GPC3, Glypican-3, Homo sapiens

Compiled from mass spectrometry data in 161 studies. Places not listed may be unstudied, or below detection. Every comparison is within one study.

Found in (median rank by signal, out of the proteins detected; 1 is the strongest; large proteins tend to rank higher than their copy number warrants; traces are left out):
Huh7 cells (Homo sapiens with SARS coronavirus): no. 260 of 6500 (1 study)
HepG2 cells: no. 420 of 6700 (17 studies, middle half 210 to 570)
Huh7 cells (Homo sapiens with MERS coronavirus): no. 650 of 6900 (1 study)
VL-17A cells: no. 630 of 6100 (1 study)
Huh7 cells: no. 890 of 7600 (7 studies, 200 to 1900)
urine: no. 370 of 1300 (10 studies, middle half 270 to 420)
Huh-7 Lunet cells: no. 640 of 2700 (1 study)
Huh7 cells (Homo sapiens with Severe acute respiratory syndrome coronavirus 2): no. 980 of 5900 (2 studies, 220 to 1700)
Hep3B2.1-7 cells: no. 1100 of 6600 (1 study)
COR-L24 cells: no. 1300 of 8500 (1 study)
HepAD38 cells: no. 940 of 4400 (1 study)
iPSC-derived cardiac cells: no. 1200 of 6800 (1 study)
NCI-H660 cells: no. 1600 of 9500 (1 study)
C3A cells: no. 1000 of 3400 (1 study)
induced hepatocytes: no. 1400 of 5900 (1 study)
Caco-2 cells: no. 1500 of 4500 (5 studies, 1100 to 2400)
Huh7 xenograft tumor (Homo sapiens with Mus musculus): no. 1500 of 4400 (1 study)
stem cell-derived cerebral organoids: no. 1800 of 5600 (1 study)
Merkel cell carcinoma xenograft tumor (Homo sapiens with Mus musculus): no. 2600 of 11000 (1 study)
iPSC-derived cardiomyocytes: no. 2100 of 6700 (2 studies, 830 to 3400)
HAP1 cells: no. 2300 of 7100 (11 studies, middle half 1600 to 2900)
ovarian carcinoma: no. 1900 of 4400 (1 study)
Huh7 cells (Homo sapiens with Dengue virus): no. 1300 of 1800 (1 study)
Caco-2 cells (Homo sapiens with Severe acute respiratory syndrome coronavirus 2): no. 2400 of 5900 (2 studies, 2200 to 2600)
placental villi (Homo sapiens with Zika virus): no. 1800 of 3200 (1 study)
kidney organoids: no. 2100 of 4200 (1 study)
neural stem cell spheroids: no. 1700 of 2600 (1 study)
neural stem cells: no. 3000 of 8400 (2 studies, 2800 to 3300)
placental villi: no. 2000 of 3200 (1 study)
SNU-423 cells: no. 2900 of 6600 (1 study)
iPSC-derived podocytes: no. 2100 of 3400 (1 study)
cerebral organoids: no. 3100 of 6800 (5 studies, 2300 to 4600)
Calu-3 cells (Homo sapiens with Severe acute respiratory syndrome coronavirus 2): no. 3200 of 7400 (1 study)
Calu-3 cells: no. 3200 of 7400 (1 study)
sperm: no. 3000 of 6300 (2 studies, 670 to 5400)
stem cell-derived islets: no. 2700 of 4700 (1 study)
diffuse intrinsic pontine glioma cells: no. 2500 of 3800 (1 study)
pancreatic duct-like organoids: no. 2600 of 4200 (1 study)
cortical organoids: no. 2900 of 4900 (1 study)
cardiac organoids: no. 2500 of 3700 (1 study)
ovarian tumor: no. 4100 of 8900 (1 study)
lentoid bodies: no. 4100 of 8700 (1 study)
iPSC-derived cardioids: no. 3000 of 4600 (1 study)
embryonic stem cells: no. 4300 of 9000 (3 studies, 3300 to 4500)
embryoid bodies: no. 4500 of 9500 (1 study)
induced pluripotent stem cells: no. 4200 of 7800 (8 studies, middle half 3500 to 4400)
hESC-derived organoids: no. 4100 of 7200 (1 study)
breast: no. 3700 of 5900 (1 study)
HEK293T cells: no. 4500 of 8500 (4 studies, 2700 to 5800)
mammary xenograft tumor (Homo sapiens with Mus musculus): no. 4400 of 8100 (1 study)
pancreatic neuroendocrine neoplasm: no. 4100 of 7000 (1 study)
HEK293 cells: no. 4200 of 7200 (6 studies, 2800 to 7000)
Flp-In T-REx 293 cells: no. 4600 of 8300 (1 study)
metastatic pancreatic ductal adenocarcinoma tumor: no. 4200 of 7000 (1 study)
THP-1 macrophages (Homo sapiens with Vaccinia virus): no. 4900 of 7200 (1 study)
lung: no. 5800 of 9800 (2 studies, 4300 to 7200)
iPSC-derived neural cells: no. 5400 of 8300 (1 study)
LS180 cells: no. 6300 of 11000 (1 study)
SH-SY5Y cells: no. 6100 of 9400 (3 studies, 4400 to 6200)
MDA-MB-468 cells: no. 6800 of 11000 (1 study)
1321N1 cells: no. 6900 of 11000 (1 study)

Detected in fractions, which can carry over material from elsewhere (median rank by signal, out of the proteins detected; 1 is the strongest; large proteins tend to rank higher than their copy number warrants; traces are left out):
HepG2 cells, culture medium: no. 24 of 1100 (1 study)
iPSC-derived cardiomyocytes, culture medium: no. 39 of 1500 (1 study)
virions (Zaire ebolavirus with Homo sapiens): no. 75 of 3300 (1 study)
Caco-2 cells, culture medium: no. 80 of 2000 (1 study)
cerebral organoids, extracellular vesicles: no. 120 of 1300 (1 study)
urine, extracellular vesicles: no. 210 of 2200 (4 studies, 62 to 470)
HEK293T cells, culture medium: no. 290 of 1600 (1 study)
SH-SY5Y cells, cell surface: no. 360 of 2300 (1 study)
HEK293T cells, lysosomes: no. 410 of 2700 (1 study)
HCC4018 cells, culture medium: no. 380 of 1500 (1 study)
HEK293T cells, extracellular vesicles: no. 580 of 2500 (3 studies, 140 to 800)
glioblastoma cells, culture medium: no. 640 of 2300 (1 study)
Caco-2 cells, membranes: no. 760 of 2600 (1 study)
HBEC34-KT cells, culture medium: no. 1200 of 5000 (1 study)

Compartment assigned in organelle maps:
nucleus (UniProt gives cell membrane): NCI-H727 cells
plasma membrane: HEK293 cells
mitochondrion: iNeurons

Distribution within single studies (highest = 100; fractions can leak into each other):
liver cancer cell lines 100, autonomic ganglia cancer cell lines 5, large intestine cancer cell lines 4, skin cancer cell lines 4, down to prostate cancer cell lines 3
CAL-51 cells 100, HCC1419 cells 54, HCC1143 cells 23, BT-20 cells 15, down to T47D cells 14
embryoid bodies 100, embryonic stem cells 38, foreskin fibroblasts 21
COR-L24 cells 100
Caco-2 cells membranes 100
HepG2 cells 100, Hep3B cells 14, Huh7 cells 14, HuH-6 cells 11, down to PLC/PRF/5 cells 6
HepG2 cells 100, RKO cells 1, Jurkat cells 1, HEK293 cells 1, down to GAMG cells 1
HepG2 cells 100, Hep3B cells 14, Huh7 cells 14, Huh-6 cells 11, down to PH5CH-LTm cells 1
fractions of MDA-MB-231 cells: large extracellular vesicles 100, small extracellular vesicles 10

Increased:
3D culture vs 2D culture — human C3A hepatocellular carcinoma cells — 2.8x (n=3)
day 25 vs day 0 of differentiation — human cerebral organoids derived from stem cells — 1.3x (n=4)
embryoid body differentiation vs undifferentiated stem cells — embryoid bodies differentiated from human H9 embryonic stem cells vs human H9 embryonic stem cells — 2.6x (n=3)
chloroquine vs untreated — human Hap1 cells — 5.4x (n=2)
chloroquine vs untreated, both DDI2 knockout — human Hap1 cells — 3.5x (n=2)
ferric ammonium citrate vs vehicle — human HEK-293 cells — 1.6x (n=3)
AOX expression in COX6B1 knockout vs COX6B1 knockout — human HEK293 cells — 2.1x (n=3)
chronic heat stress 39 °C for 1 day vs 37 °C, wild type — human HEK293T cells — 1.7x (n=3)
chronic heat stress 39 °C for 4 days vs 37 °C, wild type — human HEK293T cells — 3.1x (n=3)
chronic heat stress 39 °C for 4 days vs 37 °C, Hsp90α knockout — human HEK293T cells — 1.7x (n=3)
chronic heat stress 39 °C for 4 days vs 37 °C, Hsp90β knockout — human HEK293T cells — 1.7x (n=3)
10 mM FAC vs untreated — human Huh7 hepatoma cells — 2.5x (n=4)
1 mM FAC with copper vs untreated — human Huh7 hepatoma cells — 1.7x (n=4)
10 mM FAC with copper vs untreated — human Huh7 hepatoma cells — 2.3x (n=4)
induced hepatocytes vs iPSCs, both control — induced hepatocytes differentiated from human iPSCs in culture vs human induced pluripotent stem cells — 3.8x (n=5)
iPSC 201B7 vs parental dermal fibroblasts — human induced pluripotent stem cells 201B7 vs human dermal fibroblasts HDF1388 in culture — quantified only in iPSC (n=3)
passage 0 vs day 17 of differentiation — human induced pluripotent stem cells differentiated into keratinocytes in culture — 2.3x (n=5)
day 4 of differentiation vs day 0 iPSCs — human Ff-I01 iPSCs differentiated into hepatocyte-like cells in 2D culture — 4.6x (n=2)
day 7 of differentiation vs day 0 iPSCs — human Ff-I01 iPSCs differentiated into hepatocyte-like cells in 2D culture — 8.2x (n=3)
day 9 of differentiation vs day 0 iPSCs — human Ff-I01 iPSCs differentiated into hepatocyte-like cells in 2D culture — 7.9x (n=3)
day 11 of differentiation vs day 0 iPSCs — human Ff-I01 iPSCs differentiated into hepatocyte-like cells in 2D culture — 10x (n=3); this study has 3 more such comparisons
lymphocyte-rich hepatocellular carcinoma vs adjacent normal tissue — formalin-fixed paraffin-embedded liver tissue from patients with hepatocellular carcinoma — 22x (n=13)
hepatocellular carcinoma tumor vs adjacent non-tumorous liver — immune cell-depleted cell pellets (tumor, hepatocyte and stromal cells) from liver tissue of patients with hepatocellular carcinoma — 4.7x (n=29)
day 21 neural stem cells vs day 0 iPSCs — 3D neural stem cell spheroids derived from human SBAD2 iPSCs by neural induction vs human SBAD2 induced pluripotent stem cells — 1.6x (n=5)
MPP8 knockout vs non-targeting control — human SK-N-BE2 neuroblastoma cells expressing Cas9 — 1.6x (n=3)
1 day vs 0 min of differentiation — human pluripotent stem cells differentiating into cerebral organoids — 1.6x (n=4)
4 days vs 0 min of differentiation — human pluripotent stem cells differentiating into cerebral organoids — 3.4x (n=4)
8 days vs 0 min of differentiation — human pluripotent stem cells differentiating into cerebral organoids — 2.7x (n=4)

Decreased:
colorectal cancer vs adenoma — colorectal carcinoma tissue vs colorectal adenoma tissue — 1.9x (n=30)
embryoid body differentiation vs undifferentiated stem cells — embryoid bodies differentiated from human HS980 embryonic stem cells vs human HS980 embryonic stem cells — 1.4x (n=3)
USP18 knockout vs wild type, both treated with IFN — human HAP1 cells — 1.5x (n=3)
IFNα2a vs untreated, in USP18 knockout — human HAP1 cells — 1.6x (n=3)
KRAS G12D vs wild-type KRAS expression — human HEK293 Flp-In T-REx cells with tetracycline-induced KRAS-APEX2 fusion — 1.6x (n=3)
KRAS G13D vs wild-type KRAS expression — human HEK293 Flp-In T-REx cells with tetracycline-induced KRAS-APEX2 fusion — 1.6x (n=3)
BI03058451 (1 µM, 24 h) vs DMSO — human HEK293 cells — 1.9x (n=3)
cycloheximide (100 µg/ml, 24 h) vs DMSO — human HEK293 cells — 1.8x (n=3)
CC-885 (1 µM, 24 h) vs DMSO — human HEK293 cells — 1.8x (n=3)
COX6B1 knockout vs wild type — human HEK293 cells — 2.9x (n=3)
ATP5F1B knockout vs wild type — human HEK293 cells — 4.8x (n=3)
hypoxia (1% O2, 1 week) vs normoxia (21% O2) — human HEK293 wild-type cells — 3.4x (n=3)
doxycycline-induced SPG7 E409Q vs uninduced (DMSO) — human HEK cells with inducible His-tagged SPG7 — 2.8x (n=5)
HNF4A SUMO consensus motif mutant (K365R, D367A) vs wild type, at day 9 — hepatic progenitor cells (day 9 of differentiation) derived from human embryonic stem cells — quantified only in Day 9 WT (n=4)
diclofenac plus interleukin-6 vs interleukin-6 alone — human HepG2 hepatoma cells — 1.7x (n=3)
diclofenac vs DMSO vehicle — human HepG2 hepatoma cells — 1.7x (n=3)
MERS-CoV infection (24 h) vs mock — human Huh7 hepatoma cells — 1.5x (n=3)
5 uM alpha-amanitin (24 h) vs DMSO control — secretome (conditioned medium) of human Huh-7 cells — 1.4x (n=2)
Zika virus infection vs mock, in empty-vector control cells — human Huh7.5 hepatoma cells transduced with lentivirus — 6.9x (n=4)
dengue virus 2 infection vs mock, in empty-vector control cells — human Huh7.5 hepatoma cells transduced with lentivirus — 4.5x (n=5)
day 1 vs day 0 of neuronal differentiation — H9 human embryonic stem cells differentiating into induced neurons by NGN2 induction — 1.6x (n=2)
day 2 vs day 0 of neuronal differentiation — H9 human embryonic stem cells differentiating into induced neurons by NGN2 induction — 2x (n=2)
day 4 vs day 0 of neuronal differentiation — H9 human embryonic stem cells differentiating into induced neurons by NGN2 induction — 3.4x (n=2)
day 6 vs day 0 of neuronal differentiation — H9 human embryonic stem cells differentiating into induced neurons by NGN2 induction — 4.8x (n=2); this study has 3 more such comparisons
day 7 of neuronal induction vs undifferentiated iPSCs — human iPSC-derived cells carrying doxycycline-inducible NGN2, cultured feeder-free — quantified only in iPSC (n=3)
iPSC-derived endothelial cells (day 21) vs undifferentiated iPSCs — human iPSC-derived endothelial cells vs human induced pluripotent stem cells — quantified only in iPSC (n=3)
day 17 of differentiation vs day 0 — human induced pluripotent stem cells differentiated into keratinocytes in culture — 2.4x (n=5)
day 3 of neuronal differentiation vs undifferentiated iPSCs — human KOLF2.1J iPSCs differentiated into neurons in culture — 3x (n=5)
day 7 of neuronal differentiation vs undifferentiated iPSCs — human KOLF2.1J iPSCs differentiated into neurons in culture — 2.4x (n=5)
day 10 of neuronal differentiation vs undifferentiated iPSCs — human KOLF2.1J iPSCs differentiated into neurons in culture — 4.5x (n=5)
day 21 of neuronal differentiation vs undifferentiated iPSCs — human KOLF2.1J iPSCs differentiated into neurons in culture — 3.4x (n=5)
day 28 of neuronal differentiation vs undifferentiated iPSCs — human KOLF2.1J iPSCs differentiated into neurons in culture — 3.1x (n=5)
day 1 vs day 0 of doxycycline-induced NGN3 differentiation — human NGN3-inducible iPSC-derived neurons (NGN3m line) differentiated in culture — quantified only in Day 0 (n=3)
day 3 vs day 0 of doxycycline-induced NGN3 differentiation — human NGN3-inducible iPSC-derived neurons (NGN3m line) differentiated in culture — quantified only in Day 0 (n=3)
day 5 vs day 0 of doxycycline-induced NGN3 differentiation — human NGN3-inducible iPSC-derived neurons (NGN3m line) differentiated in culture — quantified only in Day 0 (n=3)
day 34 vs day 22 of differentiation — kidney organoids differentiated from human induced pluripotent stem cells — 1.7x (n=3)
compound T (48 h) vs DMSO — human NCI-H660 cells — 1.7x (n=3)
day 59 duct-like organoids vs day 13 pancreatic progenitors — pancreatic cells differentiated in vitro from human embryonic stem cell line HUES8 — 3.2x (n=3)
MVA infection (4 h) vs mock-infected (4 h) — PMA-differentiated human THP-1 macrophages — 2.7x (n=2)
MVA infection (12 h) vs mock-infected (12 h) — PMA-differentiated human THP-1 macrophages — 2.9x (n=2)
MVA infection with cytosine arabinoside (12 h) vs mock-infected (12 h) — PMA-differentiated human THP-1 macrophages — 2.9x (n=2)
CKD stage 5 vs healthy controls — urine of adult people — 22x (n=6)
CKD stage 5 vs CKD stage 1 — urine of adult people — 7.7x (n=9)
recipients 4 weeks after transplantation vs donors before transplantation — urine of people in living kidney transplantation — 4.4x (n=23)
100 mM ethanol for 48 h vs untreated — human VL-17A cells (HepG2 derivative overexpressing alcohol dehydrogenase and CYP2E1) — 2.1x (n=5)

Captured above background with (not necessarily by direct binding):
IL-23alpha co-IP vs empty vector, both UV-irradiated — co-immunoprecipitates from transfected human cells — 5.3x (n=3)
GlcNAz labeling vs no GlcNAz — GlcNAz click-chemistry pull-downs from human HEK293T cells — 15x (n=3)
His-VHHp62 pull-down vs beads without VHHp62 — anti-His magnetic bead pull-downs from lysates of human Huh7 cells — 2.7x (n=3)

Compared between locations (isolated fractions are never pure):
foreskin fibroblasts vs H9 embryonic stem cells — Homo sapiens — 1.8x lower (n=3)
foreskin fibroblasts vs HS980 embryonic stem cells — Homo sapiens — 3.9x lower (n=3)
HepG2 cells vs PH5CH hepatocytes — Homo sapiens — quantified only in HepG2 (n=3)
Huh-7 Lunet hepatoma cells vs HEK293 cells — Homo sapiens — quantified only in Huh-7 Lunet (n=4)
nucleus vs cytosol — human neural stem cells — 3.5x higher (n=4)

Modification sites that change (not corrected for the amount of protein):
K340 acetylation (P51654): catalytically inactive HDAC1 transgene vs wild type — human HAP1 cells — 1.9x lower (n=3)
K340 acetylation (P51654): catalytically inactive HDAC2 transgene vs wild type — human HAP1 cells — 2.5x lower (n=3)
K340 acetylation (P51654): HDAC2 knockout with catalytically inactive HDAC2 vs wild type — human HAP1 cells — 1.8x lower (n=3)
K374 acetylation (P51654): catalytically inactive HDAC2 transgene vs wild type — human HAP1 cells — 1.8x lower (n=3)
K394 acetylation (P51654): catalytically inactive HDAC2 transgene vs wild type — human HAP1 cells — 2.7x lower (n=3)
K394 acetylation (P51654): HDAC2 knockout with catalytically inactive HDAC2 vs wild type — human HAP1 cells — 1.9x lower (n=3)
K467 acetylation (P51654): catalytically inactive HDAC2 transgene vs wild type — human HAP1 cells — 2x lower (n=3)
K80 acetylation (P51654): catalytically inactive HDAC2 transgene vs wild type — human HAP1 cells — 2.2x lower (n=3)
K80 acetylation (P51654): HDAC2 knockout with catalytically inactive HDAC2 vs wild type — human HAP1 cells — 1.6x lower (n=3)